# Compounds identified in supernatant of Cutibacterium acnes monoculture in BHI broth

Cutibacterium acnes strain KPA171202, an anaerobic bacterium that lives in human hair follicles and is linked to acne, was grown alone without oxygen in brain heart infusion broth for several days. Small hydrophobic molecules were captured from the cell-free supernatant on XAD16 resin. They were then analysed by reversed-phase LC-MS/MS in positive ion mode and named by matching fragment spectra to libraries.

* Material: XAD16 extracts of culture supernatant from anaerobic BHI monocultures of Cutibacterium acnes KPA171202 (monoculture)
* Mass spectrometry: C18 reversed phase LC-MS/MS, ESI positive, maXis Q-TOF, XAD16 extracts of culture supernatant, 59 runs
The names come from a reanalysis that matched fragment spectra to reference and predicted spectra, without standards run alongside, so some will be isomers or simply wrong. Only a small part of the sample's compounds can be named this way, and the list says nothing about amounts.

name,runs_seen_in
1-Acetyl-beta-carboline,41/59
Indolelactic acid,34/59
Cyclo(Trp-Pro),18/59
Phe-C4:0,17/59
C10:0 N-Acyl tyrosine,7/59
N-Lactoyl-phenylalanine,5/59
Phe-C6:0,4/59

Several N-acyl amino acids were matched: short- and medium-chain acylated phenylalanine and a C10 acyl tyrosine. Because the broth is a rich animal-tissue medium, some matches may come from the medium and not from the bacterium.